Title: Oryza sativa Os06g0264800 – Os06g0264800 protein

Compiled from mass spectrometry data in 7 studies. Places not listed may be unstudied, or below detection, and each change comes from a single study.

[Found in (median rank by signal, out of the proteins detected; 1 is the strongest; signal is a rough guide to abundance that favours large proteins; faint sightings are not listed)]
• seedling  no. 290 of 4200 (1 study)
• leaf  no. 800 of 6800 (4 studies, 120 to 1900)
• shoot  no. 1400 of 4300 (1 study)
• shoot (Oryza sativa with Rhizoctonia solani)  no. 1500 of 4300 (1 study)

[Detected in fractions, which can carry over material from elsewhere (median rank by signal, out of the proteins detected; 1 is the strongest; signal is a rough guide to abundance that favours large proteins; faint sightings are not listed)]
• chloroplasts, membranes  no. 73 of 440 (1 study)
• shoot, extracellular vesicles  no. 370 of 3900 (1 study)
• shoot, extracellular vesicles (Oryza sativa with Rhizoctonia solani)  no. 420 of 3300 (1 study)